== Rab6b, Ras-related protein Rab-6B, Mus musculus ==

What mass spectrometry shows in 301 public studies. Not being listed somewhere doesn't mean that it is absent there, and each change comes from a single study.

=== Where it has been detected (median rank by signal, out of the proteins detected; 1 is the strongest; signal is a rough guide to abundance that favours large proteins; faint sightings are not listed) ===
- hippocampal CA pyramidal cell layer | no. 130 of 3800 (1 study)
- dentate gyrus granule cell layer | no. 130 of 3700 (1 study)
- primary neurons | no. 260 of 5000 (2 studies, 150 to 370)
- ventral mesencephalon | no. 160 of 1500 (1 study)
- caudate putamen | no. 160 of 1500 (1 study)
- hippocampal slice culture | no. 180 of 1800 (1 study)
- medial forebrain bundle | no. 170 of 1500 (1 study)
- ventral tegmental area | no. 270 of 3200 (1 study)
- kidney glomerulus | no. 480 of 8800 (1 study)
- nucleus accumbens | no. 240 of 1900 (3 studies, 150 to 740)
- neural retina | no. 460 of 6200 (2 studies, 400 to 520)
- frontal cortex | no. 400 of 4200 (3 studies, 220 to 680)
- striatum | no. 430 of 4900 (10 studies, middle half 320 to 630)
- midbrain | no. 520 of 5100 (1 study)
- motor cortex | no. 340 of 2100 (1 study)
- natural killer cells | no. 600 of 4600 (1 study)
- cerebellum | no. 620 of 4500 (10 studies, middle half 380 to 810)
- hippocampal neurons | no. 800 of 7300 (2 studies, 690 to 910)
- cortex | no. 570 of 3400 (4 studies, 48 to 1700)
- hippocampus | no. 680 of 4300 (39 studies, middle half 440 to 1200)
- dentate gyrus | no. 700 of 3800 (2 studies, 130 to 1300)
- cortical neurons | no. 810 of 4900 (9 studies, middle half 740 to 1200)
- spinal cord | no. 680 of 3400 (4 studies, 370 to 1300)
- forebrain excitatory neurons | no. 810 of 4700 (1 study)
- brainstem | no. 900 of 5000 (2 studies, 310 to 1500)
- prefrontal cortex | no. 1000 of 5600 (4 studies, 710 to 1600)
- T cells | no. 1100 of 6100 (3 studies, 930 to 1300)
- cerebral cortex | no. 980 of 4800 (14 studies, middle half 640 to 1500)
- retina | no. 940 of 4400 (13 studies, middle half 560 to 1200)
- hypothalamus | no. 900 of 3900 (9 studies, middle half 720 to 1600)
- olfactory bulb | no. 960 of 3600 (3 studies, 560 to 1200)
- corpus callosum | no. 1100 of 5100 (2 studies, 490 to 1800)
- microglia | no. 1300 of 6000 (9 studies, middle half 520 to 1800)
- thalamus | no. 1200 of 5200 (2 studies, 170 to 2200)
- colon (Mus musculus with Citrobacter rodentium) | no. 1100 of 4700 (1 study)
- mesangial cells | no. 1000 of 3500 (1 study)
- glomeruli | no. 1700 of 9700 (1 study)
- brain | no. 1200 of 5000 (43 studies, middle half 630 to 1800)
- cone photoreceptors | no. 600 of 1100 (1 study)
- granulosa cells | no. 1000 of 3200 (1 study)
- mixed forebrain culture | no. 1100 of 3300 (1 study)
- cortical GFP-negative cells | no. 1200 of 3900 (2 studies, 140 to 2200)
- sciatic nerve | no. 1400 of 5500 (6 studies, 930 to 1800)
- hippocampal graft (Homo sapiens with Mus musculus) | no. 1800 of 7600 (1 study)
- cortical neurons (Mus musculus with West Nile virus) | no. 1400 of 4800 (1 study)
- cerebrospinal fluid | no. 920 of 1900 (1 study)
- superior mesenteric artery | no. 1000 of 2400 (1 study)
- dorsal root ganglion | no. 2000 of 7900 (3 studies, 1600 to 2300)
- forebrain | no. 1600 of 4700 (2 studies, 480 to 2600)
- cultured hippocampal neurons | no. 1500 of 4400 (1 study)
- cortico-hippocampal neurons | no. 1400 of 3800 (1 study)
- Purkinje cells | no. 1200 of 2600 (1 study)
- circle of Willis | no. 1600 of 4000 (1 study)
- inhibitory forebrain neurons | no. 1600 of 3800 (1 study)
- cortical cultures (Mus musculus with Human alphaherpesvirus 1) | no. 1600 of 4100 (1 study)
- cortical cultures | no. 1700 of 4200 (1 study)
- pancreas | no. 2300 of 7400 (2 studies, 1900 to 2700)
- thoracic aorta | no. 2400 of 7900 (1 study)
- astrocytes | no. 2300 of 6800 (2 studies, 1800 to 2800)
- Th2 cells | no. 2400 of 7100 (1 study)
- embryonic cerebral cortex | no. 2300 of 6200 (2 studies, 1600 to 3000)
- neuroblastoma tumor | no. 2600 of 8200 (2 studies, 2200 to 3100)
- brown adipose tissue | no. 2300 of 6000 (5 studies, 1000 to 4800)
- lens fiber cells | no. 1400 of 2300 (1 study)
- tendon | no. 1400 of 2300 (1 study)
- naive CD4+ T cells | no. 2000 of 4500 (1 study)
- glomerulus | no. 2300 of 5100 (2 studies, 2000 to 2600)
- peripheral nerve | no. 1800 of 2900 (1 study)
- embryonic fibroblasts | no. 2800 of 6900 (5 studies, 750 to 4600)
- mast cells | no. 2700 of 6600 (1 study)
- adipose tissue | no. 2700 of 6500 (1 study)
- CD8+ T cells | no. 2900 of 7100 (5 studies, 2600 to 4800)
- lung | no. 3100 of 7900 (7 studies, 500 to 4200)
- right ventricle | no. 2600 of 4900 (1 study)
- left ventricle | no. 2600 of 5100 (2 studies, 2000 to 3200)
- brain endothelial cells | no. 2800 of 5800 (2 studies, 2700 to 3000)
- cultured microglia | no. 3100 of 7000 (1 study)
- spleen | no. 3500 of 8300 (3 studies, 1400 to 5000)
- CD4+ T cells | no. 3300 of 7100 (5 studies, 1000 to 5400)
- kidney | no. 3300 of 6600 (11 studies, middle half 3200 to 3600)
- IMG microglial cells | no. 3600 of 7700 (2 studies, 2500 to 4600)
- sperm | no. 2800 of 4700 (2 studies, 2800 to 2900)
- peritoneal macrophages | no. 3500 of 6800 (1 study)
- spinal cord stem cell cultures | no. 3000 of 4900 (1 study)
- hepatoma cells | no. 4000 of 8600 (1 study)
- nucleus pulposus | no. 2900 of 4300 (1 study)
- gonadal white adipocytes | no. 4000 of 7600 (1 study)
- lung fibroblasts | no. 3800 of 7100 (1 study)
- BMA3.1A7 cells | no. 3400 of 5500 (1 study)
- pancreatic islets | no. 4300 of 8400 (3 studies, 3600 to 5000)
- pancreatic cancer cells | no. 4200 of 7100 (1 study)
- cancer-associated fibroblasts | no. 3800 of 5500 (1 study)
- stomach | no. 4600 of 8000 (2 studies, 4400 to 4900)
- large intestine | no. 4700 of 7300 (1 study)
- NSC-34 cells | no. 4400 of 6300 (1 study)
- B16-F10 cells | no. 4800 of 7400 (1 study)
- spermatogonia | no. 4900 of 7300 (1 study)
- colon | no. 5700 of 9400 (2 studies, 5600 to 5700)
- visceral adipose tissue | no. 5500 of 8700 (1 study)
- subcutaneous adipose tissue | no. 5900 of 8700 (1 study)
- spinal cord macrophages | no. 5800 of 8400 (1 study)

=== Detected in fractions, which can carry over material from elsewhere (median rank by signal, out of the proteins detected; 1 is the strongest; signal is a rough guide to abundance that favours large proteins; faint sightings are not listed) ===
- striatum, extracellular vesicles | no. 10 of 790 (1 study)
- hippocampus, P2 membrane fraction | no. 25 of 2900 (1 study)
- brain, extracellular vesicles | no. 34 of 1300 (3 studies, 24 to 640)
- inferior colliculus, synaptosome-enriched P2 fraction | no. 150 of 4700 (1 study)
- cortical neurons, axons | no. 130 of 1100 (1 study)
- cerebellar neurons, axons | no. 140 of 1100 (1 study)
- striatum, synaptosomes | no. 380 of 7800 (1 study)
- cerebral cortex, synaptic membranes | no. 140 of 1100 (1 study)
- brain, mitochondria | no. 210 of 2100 (2 studies, 150 to 270)
- brain, myelin | no. 150 of 1000 (1 study)
- cultured cancer cell lines, extracellular vesicles | no. 180 of 1400 (1 study)
- cortical neuron neurites, neurites | no. 460 of 4500 (1 study)
- striatum synaptosomes, synaptosomes | no. 370 of 2500 (1 study)
- hippocampus, cytosol | no. 700 of 7800 (1 study)
- cerebral cortex, cytosol | no. 740 of 8200 (1 study)
- striatum, synaptic mitochondria | no. 270 of 1000 (1 study)
- cerebral cortex, synaptosomes | no. 790 of 8100 (1 study)
- striatum, synaptic membranes | no. 540 of 3000 (1 study)
- hippocampus, autophagic vesicles | no. 450 of 1800 (1 study)
- hippocampus, synaptic membranes | no. 600 of 2900 (1 study)
- prefrontal cortex, synaptic membranes | no. 690 of 3100 (1 study)
- hippocampus, synaptosomes | no. 740 of 3100 (5 studies, 20 to 880)
- cerebellum, synaptic membranes | no. 800 of 3000 (1 study)
- cortical neuron soma, soma | no. 1100 of 5800 (1 study)
- brain and spinal cord, myelin | no. 1000 of 4400 (1 study)
- brain, nucleus | no. 900 of 3100 (1 study)
- frontal cortex, synaptosomes | no. 910 of 3100 (1 study)
- brain microvessels, microvascular fragments | no. 1600 of 9100 (1 study)
- hepatic stellate cells, membranes | no. 1100 of 3900 (1 study)
- cerebral cortex, synaptoneurosomes | no. 2600 of 8600 (1 study)

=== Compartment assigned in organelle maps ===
- endoplasmic reticulum-golgi intermediate compartment and cis-golgi | cortical neurons

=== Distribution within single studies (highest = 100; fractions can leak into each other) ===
- mesangial cells 100, glomerular endothelial cells 9
- brain 100, liver 17, kidney 17
- microglia 100, cultured microglia 52, BV-2 cells 1
- brain 100, kidney 20, liver 14
- brain 100, lung 8, large intestine 4, stomach 4, down to gonadal adipose tissue 2
- dorsal spinal cord 100, sciatic nerve 81, dorsal root ganglion 39

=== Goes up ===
- membrane fraction of bone marrow cells from INR leukemic mice co-cultured with bone marrow endothelial cells | Compound 27 Elovl1 inhibitor (7 days) vs vehicle | 1.7x (n=3)
- C2C12 mouse myoblast cells | Zbed6 knockout vs wild type | 2.7x
- CD8 T cells from spleen of mice | Ant2 knockout vs wild type | quantified only in Ant2 knockout (n=5)
- mouse MH22a hepatoma cells | tirapazamine-resistant subline (kept in 5 µM tirapazamine) vs parental line | 1.3x (n=3)
- neocortex lysate of CD-1 mice | P0 vs E17 | 1.6x (n=3)
- pancreatic islets of female mice | beta-cell Vps41 knockout vs floxed control | 1.5x (n=3)
- spleen of C57BL/6J mice | 4 weeks vs 1 week of age | 2.1x (n=10)

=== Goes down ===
- B cells purified from lymph nodes of adult C57BL/6 mice | anti-CD40 + IL-4 (40 h) vs naive | 4x (n=3)
- B cells purified from lymph nodes of adult C57BL/6 mice | anti-IgM + anti-CD40 (40 h) vs naive | 5.9x (n=3)
- B cells purified from lymph nodes of adult C57BL/6 mice | anti-IgM + anti-CD40 + IL-4 (40 h) vs naive | 3.4x (n=3)
- B cells purified from lymph nodes of adult C57BL/6 mice | anti-IgM + IL-4 (40 h) vs naive | 3.9x (n=3)
- interscapular brown adipose tissue of mice | high-fat diet vs normal chow diet | 1.9x (n=4)
- primary CD4+ T cells from mice transduced with a Foxk1 vector vs primary CD4+ T cells from mice transduced with an empty vector | FOXK1 overexpression vs empty vector, both activated with CD3/CD28 for 24 h | 1.5x (n=4)
- primary CD4+ T cells from mice transduced with a Foxk1 vector vs primary CD4+ T cells from mice transduced with an empty vector | FOXK1 overexpression vs empty vector, both activated with CD3/CD28 for 48 h | 1.9x (n=4)
- CD8+ T cells from wild-type mice | CD3/CD28 stimulation for 48 h vs not stimulated, Foxk1 knockout | 1.9x (n=4)
- decellularized extracellular matrix of colon from mice | DSS colitis day 10 vs healthy | 4.1x (n=5)
- left ventricle of adult mice | high-fat diet, L-NAME and chronic hypoxia vs standard chow diet | 2x (n=5)
- cultured primary mouse mast cells | IL-4 and IL-33 vs untreated | 2.3x (n=4)
- YFP-high sorted Purkinje neurons of mice | Mfn2 knockout vs control, at 8 weeks | 1.9x (n=3)
- sorted male germ cells from mouse testis | zygotene vs leptotene spermatocytes | 2.1x (n=3)

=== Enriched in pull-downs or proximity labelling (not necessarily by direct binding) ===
- streptavidin pull-downs from medial forebrain bundle of adult mice with APEX2 expressed in dopaminergic neurons | APEX2 labeling vs APEX2-negative control | 2.9x (n=4)
- streptavidin pull-downs from plantar paw skin of adult mice fed biotin water | Advillin-Cre TurboID vs Cre-negative control, both given biotin water | quantified only in TurboID peripheral terminals (n=9)
- streptavidin pull-downs from striatum of adult mice with APEX2 expressed in dopaminergic neurons | APEX2 labeling vs APEX2-negative control | quantified only in Str APEX2 (n=4)
- streptavidin pull-downs from ventral midbrain of adult mice with APEX2 expressed in dopaminergic neurons | APEX2 labeling vs APEX2-negative control | quantified only in VM APEX2 (n=4)

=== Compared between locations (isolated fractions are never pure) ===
- Mus musculus | brain capillary fraction vs whole brain lysate | 2.4x lower (n=4)
- Mus musculus | isolated brain endothelial cells vs full brain tissue | 6.6x lower (n=4)
- Mus musculus | GFP-positive interneurons vs GFP-negative cells, both from sham mice | 2.3x higher (n=6)
- Mus musculus | dorsal spinal cord vs dorsal root ganglia | 2.6x higher (n=6)
- Mus musculus | kidney vs brain | 6x lower (n=2)
- Mus musculus | kidney vs brain | 5.1x lower (n=2)
- Mus musculus | liver vs brain | 5.8x lower (n=2)
- Mus musculus | liver vs brain | 7.2x lower (n=2)
- Mus musculus | mesangial cells vs endothelial cells | 8.8x higher (n=5)
- mouse neural stem cells | nucleus vs whole cell input | 1.9x lower (n=4)
- mouse neural stem cells | nucleus vs cytosol | 1.6x lower (n=4)
- Mus musculus | pDC vs cDC1 | quantified only in pDC (n=4)
- Mus musculus | pDC vs cDC2 | 3.4x higher (n=4)